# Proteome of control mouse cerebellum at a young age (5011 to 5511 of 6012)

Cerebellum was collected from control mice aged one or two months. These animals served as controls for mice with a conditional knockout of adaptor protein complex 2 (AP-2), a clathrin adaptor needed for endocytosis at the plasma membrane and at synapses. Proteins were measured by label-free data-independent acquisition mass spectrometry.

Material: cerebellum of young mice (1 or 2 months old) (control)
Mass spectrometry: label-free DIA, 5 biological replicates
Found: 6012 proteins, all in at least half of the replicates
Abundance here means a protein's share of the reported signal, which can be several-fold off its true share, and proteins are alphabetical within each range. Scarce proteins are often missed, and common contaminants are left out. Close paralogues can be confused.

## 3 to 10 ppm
symbol	protein
Aars2	Alanine--tRNA ligase, mitochondrial
Abcb6	ATP-binding cassette sub-family B member 6
Abcd1	ATP-binding cassette sub-family D member 1
Abhd17b	Alpha/beta hydrolase domain-containing protein 17B
Acad11	Acyl-CoA dehydrogenase family member 11
Ace2	Angiotensin-converting enzyme 2
Acsm5	Acyl-coenzyme A synthetase ACSM5, mitochondrial
Actr8	Actin-related protein 8
Adam15	Disintegrin and metalloproteinase domain-containing protein 15
Adgrb2	Adhesion G protein-coupled receptor B2
Afg3l1	Mitochondrial inner membrane m-AAA protease component AFG3L1
Aftph	Aftiphilin
Ahi1	Jouberin
Akap13	A-kinase anchor protein 13
Akap9	A-kinase anchor protein 9
Alg13	UDP-N-acetylglucosamine transferase subunit ALG13
Amz2	Archaemetzincin-2
Anapc4	Anaphase-promoting complex subunit 4
Anapc5	Anaphase-promoting complex subunit 5
Ankh	Mineralization regulator ANKH
Ankrd13d	Ankyrin repeat domain-containing protein 13D
Ankrd44	Serine/threonine-protein phosphatase 6 regulatory ankyrin repeat subunit B
Antkmt	Adenine nucleotide translocase lysine N-methyltransferase
Antxr1	Anthrax toxin receptor 1
Anxa1	Annexin A1
Aoc3	Amine oxidase [copper-containing] 3
Apc2	Adenomatous polyposis coli protein 2
Apool	MICOS complex subunit Mic27
Appbp2	Amyloid protein-binding protein 2
Arap2	Arf-GAP with Rho-GAP domain, ANK repeat and PH domain-containing protein 2
Arid2	AT-rich interactive domain-containing protein 2
Arid4a	AT-rich interactive domain-containing protein 4A
Arid4b	AT-rich interactive domain-containing protein 4B
Arl10	ADP-ribosylation factor-like protein 10
Arrb2	Beta-arrestin-2
Astn1	Astrotactin-1
Atg2a	Autophagy-related protein 2 homolog A
Atg4c	Cysteine protease ATG4C
Atm	Serine-protein kinase ATM
Atp6v0a2	V-type proton ATPase 116 kDa subunit a 2
Banp	Protein BANP
Basp1	Brain acid soluble protein 1
Bcap29	B-cell receptor-associated protein 29
Bcar3	Breast cancer anti-estrogen resistance protein 3 homolog
Bcl9l	B-cell CLL/lymphoma 9-like protein
Bend6	BEN domain-containing protein 6
Bgn	Biglycan
Birc2	Baculoviral IAP repeat-containing protein 2
Bloc1s4	Biogenesis of lysosome-related organelles complex 1 subunit 4
Bmal1	Basic helix-loop-helix ARNT-like protein 1
Bod1l	Biorientation of chromosomes in cell division protein 1-like 1
Borcs5	BLOC-1-related complex subunit 5
Brap	BRCA1-associated protein
Btbd8	BTB/POZ domain-containing protein 8
C4b	Complement C4-B
Ca5b	Carbonic anhydrase 5B, mitochondrial
Cacnb2	Voltage-dependent L-type calcium channel subunit beta-2
Ccdc120	Coiled-coil domain-containing protein 120
Ccdc85c	Coiled-coil domain-containing protein 85C
Ccm2	Cerebral cavernous malformations protein 2 homolog
Cdh11	Cadherin-11
Cdk17	Cyclin-dependent kinase 17
Cdk5r1	Cyclin-dependent kinase 5 activator 1
Cep104	Centrosomal protein of 104 kDa
Cerk	Ceramide kinase
Cgnl1	Cingulin-like protein 1
Chchd5	Coiled-coil-helix-coiled-coil-helix domain-containing protein 5
Chmp2b	Charged multivesicular body protein 2b
Chn1	N-chimaerin
Cisd3	CDGSH iron-sulfur domain-containing protein 3, mitochondrial
Clgn	Calmegin
Cmc2	COX assembly mitochondrial protein 2 homolog
Cog8	Conserved oligomeric Golgi complex subunit 8
Cpeb4	Cytoplasmic polyadenylation element-binding protein 4
Csmd1	CUB and sushi domain-containing protein 1
Ctnnal1	Alpha-catulin
Cul9	Cullin-9
Cwc27	Spliceosome-associated protein CWC27 homolog
Cyp27a1	Sterol 26-hydroxylase, mitochondrial
Cyp2s1	Cytochrome P450 2S1
Cyp4f14	Leukotriene-B4 omega-hydroxylase 3
Dab1	Disabled homolog 1
Dcaf6	DDB1- and CUL4-associated factor 6
Ddx20	Probable ATP-dependent RNA helicase DDX20
Ddx52	Probable ATP-dependent RNA helicase DDX52
Ddx56	Probable ATP-dependent RNA helicase DDX56
Depdc5	GATOR1 complex protein DEPDC5
Deptor	DEP domain-containing mTOR-interacting protein
Des	Desmin
Dhcr7	7-dehydrocholesterol reductase
Dhtkd1	2-oxoadipate dehydrogenase complex component E1
Diablo	Diablo IAP-binding mitochondrial protein
Dipk1b	Divergent protein kinase domain 1B
Dnajc12	DnaJ homolog subfamily C member 12
Dnal1	Dynein axonemal light chain 1
Dusp19	Dual specificity protein phosphatase 19
Dvl3	Segment polarity protein dishevelled homolog DVL-3
Edem3	ER degradation-enhancing alpha-mannosidase-like protein 3
Edil3	EGF-like repeat and discoidin I-like domain-containing protein 3
Egln1	Egl nine homolog 1
Eif4enif1	Eukaryotic translation initiation factor 4E transporter
Eloa	Elongin-A
Emc10	ER membrane protein complex subunit 10
Eml3	Echinoderm microtubule-associated protein-like 3
Enpep	Glutamyl aminopeptidase
Eogt	EGF domain-specific O-linked N-acetylglucosamine transferase
Ep300	Histone acetyltransferase p300
Epc2	Enhancer of polycomb homolog 2
Ephb3	Ephrin type-B receptor 3
Ercc1	DNA excision repair protein ERCC-1
Ercc3	General transcription and DNA repair factor IIH helicase/translocase subunit XPB
Ercc4	DNA repair endonuclease XPF
Exd2	Exonuclease 3'-5' domain-containing protein 2
Exoc3l4	Exocyst complex component 3-like protein 4
Exosc2	Exosome complex component RRP4
Exosc7	Exosome complex exonuclease RRP42
Fa2h	Fatty acid 2-hydroxylase
Fam171b	Protein FAM171B
Fam241b	Protein FAM241B
Fbxl17	F-box/LRR-repeat protein 17
Fbxo21	F-box only protein 21
Fbxo42	F-box only protein 42
Fbxo45	F-box/SPRY domain-containing protein 1
Fbxw11	F-box/WD repeat-containing protein 11
Fcgrt	IgG receptor FcRn large subunit p51
Fchsd2	F-BAR and double SH3 domains protein 2
Fdx1	Adrenodoxin, mitochondrial
Fer	Tyrosine-protein kinase Fer
Fgd1	FYVE, RhoGEF and PH domain-containing protein 1
Fgd3	FYVE, RhoGEF and PH domain-containing protein 3
Fkbpl	FK506-binding protein-like
Fmn1	Formin-1
Fnbp1l	Formin-binding protein 1-like
Fra10ac1	Protein FRA10AC1 homolog
Frmpd4	FERM and PDZ domain-containing protein 4
Frrs1l	DOMON domain-containing protein FRRS1L
Frs2	Fibroblast growth factor receptor substrate 2
Frs3	Fibroblast growth factor receptor substrate 3
Fstl1	Follistatin-related protein 1
Fut8	Alpha-(1,6)-fucosyltransferase
Fzd1	Frizzled-1
Gab1	GRB2-associated-binding protein 1
Gabrb1	Gamma-aminobutyric acid receptor subunit beta-1
Galnt16	Polypeptide N-acetylgalactosaminyltransferase 16
Gcc2	GRIP and coiled-coil domain-containing protein 2
Gigyf1	GRB10-interacting GYF protein 1
Gjc2	Gap junction gamma-2 protein
Gm2a	Ganglioside GM2 activator
Gng5	Guanine nucleotide-binding protein G(I)/G(S)/G(O) subunit gamma-5
Golm2	Protein GOLM2
Gpat4	Glycerol-3-phosphate acyltransferase 4
Gpatch8	G patch domain-containing protein 8
Gprin3	G protein-regulated inducer of neurite outgrowth 3
Gpx3	Glutathione peroxidase 3
Gramd1b	Protein Aster-B
Grcc10	Protein C10
Grid1	Glutamate receptor ionotropic, delta-1
Grk5	G protein-coupled receptor kinase 5
Gse1	Genetic suppressor element 1
Gtf2e1	General transcription factor IIE subunit 1
Gtf2f2	General transcription factor IIF subunit 2
Gtf2h2	General transcription factor IIH subunit 2
Hcls1	Hematopoietic lineage cell-specific protein
Hdac3	Histone deacetylase 3
Hdac8	Histone deacetylase 8
Hecw1	E3 ubiquitin-protein ligase HECW1
Heph	Hephaestin
Hexim1	Protein HEXIM1
Hira	Protein HIRA
Hivep2	Transcription factor HIVEP2
Hmox1	Heme oxygenase 1
Ifit3	Interferon-induced protein with tetratricopeptide repeats 3
Ifitm3	Interferon-induced transmembrane protein 3
Ift122	Intraflagellar transport protein 122 homolog
Ift140	Intraflagellar transport protein 140 homolog
Ift172	Intraflagellar transport protein 172 homolog
Igfbp5	Insulin-like growth factor-binding protein 5
Iglon5	IgLON family member 5
Il33	Interleukin-33
Inhca	Inhibitor of carbonic anhydrase
Inppl1	Phosphatidylinositol 3,4,5-trisphosphate 5-phosphatase 2
Ints14	Integrator complex subunit 14
Ints4	Integrator complex subunit 4
Ints5	Integrator complex subunit 5
Irgm1	Immunity-related GTPase family M protein 1
Itga7	Integrin alpha-7
Jak2	Tyrosine-protein kinase JAK2
Jcad	Junctional cadherin 5-associated protein
Jph4	Junctophilin-4
Jpt2	Jupiter microtubule associated homolog 2
Kalrn	Kalirin
Kansl3	KAT8 regulatory NSL complex subunit 3
Kat6a	Histone acetyltransferase KAT6A
Kcnj13	Inward rectifier potassium channel 13
Kdm4a	Lysine-specific demethylase 4A
Keap1	Kelch-like ECH-associated protein 1
Klhl11	Kelch-like protein 11
Klhl3	Kelch-like protein 3
Klhl41	Kelch-like protein 41
Kmt2a	Histone-lysine N-methyltransferase 2A
Kri1	Protein KRI1 homolog
Krit1	Krev interaction trapped protein 1
Krr1	KRR1 small subunit processome component homolog
Large1	Xylosyl- and glucuronyltransferase LARGE1
Larp4	La-related protein 4
Lias	Lipoyl synthase, mitochondrial
Limd1	LIM domain-containing protein 1
Lipe	Hormone-sensitive lipase
Lmbrd1	Lysosomal cobalamin transport escort protein LMBD1
Lmbrd2	G-protein coupled receptor-associated protein LMBRD2
Lmo1	Rhombotin-1
Lpcat2	Lysophosphatidylcholine acyltransferase 2
Lpin1	Phosphatidate phosphatase LPIN1
Lrch2	Leucine-rich repeat and calponin homology domain-containing protein 2
Lrrtm3	Leucine-rich repeat transmembrane neuronal protein 3
Ltn1	E3 ubiquitin-protein ligase listerin
Lysmd1	LysM and putative peptidoglycan-binding domain-containing protein 1
Lzts3	Leucine zipper putative tumor suppressor 3
Maco1	Macoilin
Magi3	Membrane-associated guanylate kinase, WW and PDZ domain-containing protein 3
Magt1	Dolichyl-diphosphooligosaccharide--protein glycosyltransferase subunit MAGT1
Map2k3	Dual specificity mitogen-activated protein kinase kinase 3
Map3k13	Mitogen-activated protein kinase kinase kinase 13
Mapk12	Mitogen-activated protein kinase 12
Mapk14	Mitogen-activated protein kinase 14
Mapk8	Mitogen-activated protein kinase 8
Mast4	Microtubule-associated serine/threonine-protein kinase 4
Mavs	Mitochondrial antiviral-signaling protein
Meak7	MTOR-associated protein MEAK7
Med15	Mediator of RNA polymerase II transcription subunit 15
Med29	Mediator of RNA polymerase II transcription subunit 29
Mettl3	N(6)-adenosine-methyltransferase catalytic subunit METTL3
Mib1	E3 ubiquitin-protein ligase MIB1
Mkln1	Muskelin
Morc2a	ATPase MORC2A
Morf4l1	Mortality factor 4-like protein 1
Mrc1	Macrophage mannose receptor 1
Mrc2	C-type mannose receptor 2
Mrfap1	MORF4 family-associated protein 1
Mrpl10	Large ribosomal subunit protein uL10m
Mrpl48	Large ribosomal subunit protein mL48
Mrps2	Small ribosomal subunit protein uS2m
Mrps21	Small ribosomal subunit protein bS21m
Msl3	MSL complex subunit 3
Mtcl2	Microtubule cross-linking factor 2
Mtif2	Translation initiation factor IF-2, mitochondrial
Mtif3	Translation initiation factor IF-3, mitochondrial
Mttp	Microsomal triglyceride transfer protein large subunit
Myo16	Unconventional myosin-XVI
Myo7a	Unconventional myosin-VIIa
Myof	Myoferlin
Myt1	Myelin transcription factor 1
Naa20	N-alpha-acetyltransferase 20
Nav1	Neuron navigator 1
Ncbp2	Nuclear cap-binding protein subunit 2
Ncoa2	Nuclear receptor coactivator 2
Ncor1	Nuclear receptor corepressor 1
Nectin2	Nectin-2
Nelfb	Negative elongation factor B
Neu1	Sialidase-1
Neurod2	Neurogenic differentiation factor 2
Nexn	Nexilin
Nfat5	Nuclear factor of activated T-cells 5
Nhp2	H/ACA ribonucleoprotein complex subunit 2
Nmnat1	Nicotinamide/nicotinic acid mononucleotide adenylyltransferase 1
Nmnat3	Nicotinamide/nicotinic acid mononucleotide adenylyltransferase 3
Nop2	28S rRNA (cytosine-C(5))-methyltransferase
Nos3	Nitric oxide synthase 3
Npdc1	Neural proliferation differentiation and control protein 1
Nrde2	Nuclear exosome regulator NRDE2
Nsmce1	Non-structural maintenance of chromosomes element 1 homolog
Nsmce3	Non-structural maintenance of chromosomes element 3 homolog
Ntng2	Netrin-G2
Nubpl	Iron-sulfur cluster transfer protein NUBPL
Nudt12	NAD-capped RNA hydrolase NUDT12
Nup43	Nucleoporin Nup43
Nwd1	NACHT domain- and WD repeat-containing protein 1
Pak1ip1	p21-activated protein kinase-interacting protein 1
Pak4	Serine/threonine-protein kinase PAK 4
Pam16	Mitochondrial import inner membrane translocase subunit TIM16
Pank1	Pantothenate kinase 1
Papss2	Bifunctional 3'-phosphoadenosine 5'-phosphosulfate synthase 2
Parp12	Protein mono-ADP-ribosyltransferase PARP12
Pde12	2',5'-phosphodiesterase 12
Pde3a	cGMP-inhibited 3',5'-cyclic phosphodiesterase 3A
Pex11b	Peroxisomal membrane protein 11B
Pex13	Peroxisomal membrane protein PEX13
Pex3	Peroxisomal biogenesis factor 3
Phf10	PHD finger protein 10
Phka2	Phosphorylase b kinase regulatory subunit alpha, liver isoform
Phrf1	PHD and RING finger domain-containing protein 1
Phyh	Phytanoyl-CoA dioxygenase, peroxisomal
Pid1	PTB-containing, cubilin and LRP1-interacting protein
Pik3cb	Phosphatidylinositol 4,5-bisphosphate 3-kinase catalytic subunit beta isoform
Pik3r2	Phosphatidylinositol 3-kinase regulatory subunit beta
Pip4p1	Type 1 phosphatidylinositol 4,5-bisphosphate 4-phosphatase
Pip5k1b	Phosphatidylinositol 4-phosphate 5-kinase type-1 beta
Pipox	Peroxisomal sarcosine oxidase
Pja1	E3 ubiquitin-protein ligase Praja-1
Pkd2	Polycystin-2
Plat	Tissue-type plasminogen activator
Plce1	1-phosphatidylinositol 4,5-bisphosphate phosphodiesterase epsilon-1
Pld5	Inactive phospholipase D5
Plekha1	Pleckstrin homology domain-containing family A member 1
Plekhf1	Pleckstrin homology domain-containing family F member 1
Plin4	Perilipin-4
Plpp6	Polyisoprenoid diphosphate/phosphate phosphohydrolase PLPP6
Plscr3	Phospholipid scramblase 3
Pml	Protein PML
Poglut1	Protein O-glucosyltransferase 1
Polr2h	DNA-directed RNA polymerases I, II, and III subunit RPABC3
Polr3f	DNA-directed RNA polymerase III subunit RPC6
Ppcdc	Phosphopantothenoylcysteine decarboxylase
Ppfibp2	Liprin-beta-2
Ppp1r13b	Apoptosis-stimulating of p53 protein 1
Ppp1r14a	Protein phosphatase 1 regulatory subunit 14A
Ppp2r1b	Serine/threonine-protein phosphatase 2A 65 kDa regulatory subunit A beta isoform
Ppp6r1	Serine/threonine-protein phosphatase 6 regulatory subunit 1
Prkd3	Serine/threonine-protein kinase D3
Proser1	Proline and serine-rich protein 1
Prpf39	Pre-mRNA-processing factor 39
Prph	Peripherin
Prr12	Proline-rich protein 12
Psmg3	Proteasome assembly chaperone 3
Ptgfrn	Prostaglandin F2 receptor negative regulator
Ptpn3	Tyrosine-protein phosphatase non-receptor type 3
Ptprn	Receptor-type tyrosine-protein phosphatase-like N
Pum2	Pumilio homolog 2
Pwp1	Periodic tryptophan protein 1 homolog
Pwwp3a	PWWP domain-containing DNA repair factor 3A
Pxk	PX domain-containing protein kinase-like protein
Pycard	Apoptosis-associated speck-like protein containing a CARD
Q9CWB7	Glutaredoxin-like protein C5orf63 homolog
Q9D9H8	Mitochondrial protein C2orf69 homolog
Rab28	Ras-related protein Rab-28
Ranbp10	Ran-binding protein 10
Rangrf	Ran guanine nucleotide release factor
Rars2	Probable arginine--tRNA ligase, mitochondrial
Rasal1	RasGAP-activating-like protein 1
Rasgrf2	Ras-specific guanine nucleotide-releasing factor 2
Rbbp6	E3 ubiquitin-protein ligase RBBP6
Rcbtb2	RCC1 and BTB domain-containing protein 2
Rem2	GTP-binding protein REM 2
Rfc1	Replication factor C subunit 1
Rfc2	Replication factor C subunit 2
Ric3	Protein RIC-3
Rilpl1	RILP-like protein 1
Rmdn2	Regulator of microtubule dynamics protein 2
Rnd2	Rho-related GTP-binding protein RhoN
Rnf168	E3 ubiquitin-protein ligase RNF168
Rnf20	E3 ubiquitin-protein ligase BRE1A
Rnf31	E3 ubiquitin-protein ligase RNF31
Robo2	Roundabout homolog 2
Ror2	Tyrosine-protein kinase transmembrane receptor ROR2
Rpap3	RNA polymerase II-associated protein 3
Rpl22l1	Ribosomal protein eL22-like 1
Rragb	Ras-related GTP-binding protein B
Rspry1	RING finger and SPRY domain-containing protein 1
Rtf1	RNA polymerase-associated protein RTF1 homolog
Rtn4r	Reticulon-4 receptor
Rxrb	Retinoic acid receptor RXR-beta
Samd4a	Protein Smaug homolog 1
Samd4b	Protein Smaug homolog 2
Sbk1	Serine/threonine-protein kinase SBK1
Scg3	Secretogranin-3
Sdc4	Syndecan-4
Sec61a2	Protein transport protein Sec61 subunit alpha isoform 2
Senp3	Sentrin-specific protease 3
Sepsecs	O-phosphoseryl-tRNA(Sec) selenium transferase
Serhl	Serine hydrolase-like protein
Serping1	Plasma protease C1 inhibitor
Setd2	Histone-lysine N-methyltransferase SETD2
Sfxn4	Sideroflexin-4
Sh3bp5l	SH3 domain-binding protein 5-like
Slain2	SLAIN motif-containing protein 2
Slc23a2	Solute carrier family 23 member 2
Slc30a5	Proton-coupled zinc antiporter SLC30A5
Slc38a9	Neutral amino acid transporter 9
Slc7a6os	Probable RNA polymerase II nuclear localization protein SLC7A6OS
Slc9a3	Sodium/hydrogen exchanger 3
Slc9a8	Sodium/hydrogen exchanger 8
Slu7	Pre-mRNA-splicing factor SLU7
Smap1	Stromal membrane-associated protein 1
Smc6	Structural maintenance of chromosomes protein 6
Smim12	Small integral membrane protein 12
Smyd5	Protein-lysine N-trimethyltransferase SMYD5
Snx14	Sorting nexin-14
Snx18	Sorting nexin-18
Snx19	Sorting nexin-19
Snx29	Sorting nexin-29
Sorbs3	Vinexin
Sos2	Son of sevenless homolog 2
Sowahc	Ankyrin repeat domain-containing protein SOWAHC
Spats2	Spermatogenesis-associated serine-rich protein 2
Spen	Msx2-interacting protein
Spg11	Spatacsin
Sphk1	Sphingosine kinase 1
Spry2	Protein sprouty homolog 2
Srbd1	S1 RNA-binding domain-containing protein 1
Ssbp1	Single-stranded DNA-binding protein, mitochondrial
Ssh1	Protein phosphatase Slingshot homolog 1
St18	Suppression of tumorigenicity 18 protein
St8sia3	Alpha-N-acetylneuraminate alpha-2,8-sialyltransferase ST8SIA3
Stam2	Signal transducing adapter molecule 2
Stard10	START domain-containing protein 10
Stk17b	Serine/threonine-protein kinase 17B
Stx18	Syntaxin-18
Stx4	Syntaxin-4
Stx7	Syntaxin-7
Suds3	Sin3 histone deacetylase corepressor complex component SDS3
Sugct	Succinyl-CoA:glutarate CoA-transferase
Sugp1	SURP and G-patch domain-containing protein 1
Sumo2	Small ubiquitin-related modifier 2
Susd2	Sushi domain-containing protein 2
Svil	Supervillin
Syt6	Synaptotagmin-6
Taf5	Transcription initiation factor TFIID subunit 5
Taf7	Transcription initiation factor TFIID subunit 7
Tapbp	Tapasin
Tbk1	Serine/threonine-protein kinase TBK1
Tcf25	Ribosome quality control complex subunit TCF25
Tdp1	Tyrosyl-DNA phosphodiesterase 1
Tdp2	Tyrosyl-DNA phosphodiesterase 2
Tdrd3	Tudor domain-containing protein 3
Tdrp	Testis development-related protein
Tenm4	Teneurin-4
Tgfb1i1	Transforming growth factor beta-1-induced transcript 1 protein
Th	Tyrosine 3-monooxygenase
Thada	tRNA (32-2'-O)-methyltransferase regulator THADA
Thap12	52 kDa repressor of the inhibitor of the protein kinase
Thumpd2	U6 snRNA (guanine-N(2))-methyltransferase THUMPD2
Thumpd3	tRNA (guanine(6)-N(2))-methyltransferase THUMP3
Tigar	Fructose-2,6-bisphosphatase TIGAR
Tle4	Transducin-like enhancer protein 4
Tlk2	Serine/threonine-protein kinase tousled-like 2
Tlnrd1	Talin rod domain-containing protein 1
Tm9sf1	Transmembrane 9 superfamily member 1
Tmem106b	Transmembrane protein 106B
Tmem151a	Transmembrane protein 151A
Tmem175	Endosomal/lysosomal proton channel TMEM175
Tmem201	Transmembrane protein 201
Tmem25	Transmembrane protein 25
Tmem38a	Trimeric intracellular cation channel type A
Tmem63b	Mechanosensitive cation channel TMEM63B
Tmem68	DGAT1/2-independent enzyme synthesizing storage lipids
Tmem94	Transmembrane protein 94
Tmtc3	Protein O-mannosyl-transferase TMTC3
Tmx4	Thioredoxin-related transmembrane protein 4
Tor1aip2	Torsin-1A-interacting protein 2
Tprkb	EKC/KEOPS complex subunit Tprkb
Trim56	E3 ubiquitin-protein ligase TRIM56
Triobp	TRIO and F-actin-binding protein
Trip10	Cdc42-interacting protein 4
Trmt11	tRNA (guanine(10)-N(2))-methyltransferase TRMT11
Trmt2a	tRNA (uracil-5-)-methyltransferase homolog A
Trmu	Mitochondrial tRNA-specific 2-thiouridylase 1
Trpc4ap	Short transient receptor potential channel 4-associated protein
Tsen34	tRNA-splicing endonuclease subunit Sen34
Tspan7	Tetraspanin-7
Ttc27	Tetratricopeptide repeat protein 27
Ttc4	Tetratricopeptide repeat protein 4
Tubgcp4	Gamma-tubulin complex component 4
Tut4	Terminal uridylyltransferase 4
Tut7	Terminal uridylyltransferase 7
Tvp23b	Golgi apparatus membrane protein TVP23 homolog B
Txlna	Alpha-taxilin
Tyk2	Non-receptor tyrosine-protein kinase TYK2
Ube2j1	Ubiquitin-conjugating enzyme E2 J1
Ugdh	UDP-glucose 6-dehydrogenase
Unc80	Protein unc-80 homolog
Unk	RING finger protein unkempt homolog
Urgcp	Up-regulator of cell proliferation
Usp13	Ubiquitin carboxyl-terminal hydrolase 13
Usp3	Ubiquitin carboxyl-terminal hydrolase 3
Vezt	Vezatin
Vhl	von Hippel-Lindau disease tumor suppressor
Virma	Protein virilizer homolog
Vkorc1l1	Vitamin K epoxide reductase complex subunit 1-like protein 1
Vwf	von Willebrand factor
Wdr18	WD repeat-containing protein 18
Wdr24	GATOR2 complex protein WDR24
Wdr4	tRNA (guanine-N(7)-)-methyltransferase non-catalytic subunit WDR4
Wdr45	WD repeat domain phosphoinositide-interacting protein 4
Wdr59	GATOR2 complex protein WDR59
Wdr73	Integrator complex assembly factor WDR73
Xkr7	XK-related protein 7
Xpo6	Exportin-6
Ythdc1	YTH domain-containing protein 1
Zbtb4	Zinc finger and BTB domain-containing protein 4
Zc3h18	Zinc finger CCCH domain-containing protein 18
Zfand1	AN1-type zinc finger protein 1
Zfyve26	Zinc finger FYVE domain-containing protein 26
Zhx1	Zinc fingers and homeoboxes protein 1
Znf521	Zinc finger protein 521
Znf536	Zinc finger protein 536
Znf598	E3 ubiquitin-protein ligase ZNF598
Znf622	Cytoplasmic 60S subunit biogenesis factor ZNF622
Znf687	Zinc finger protein 687
Zng1	Zinc-regulated GTPase metalloprotein activator 1
Zrsr2-ps1	U2 small nuclear ribonucleoprotein auxiliary factor 35 kDa subunit-related protein 2-like
Zw10	Centromere/kinetochore protein zw10 homolog